## eco (Ecotin), Yersinia pestis

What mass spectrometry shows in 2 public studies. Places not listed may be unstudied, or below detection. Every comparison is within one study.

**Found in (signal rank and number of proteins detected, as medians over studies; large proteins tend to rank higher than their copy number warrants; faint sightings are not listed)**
cultured cells — no. 720 of 1600 (1 study)
flea proventriculus (Yersinia pestis with Xenopsylla cheopis) — no. 810 of 1300 (1 study)

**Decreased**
hdfR deletion vs wild type, grown at 37 °C — Yersinia pestis KIM10+ grown in LB broth at 37 °C to mid-exponential phase — 1.9× (n=5)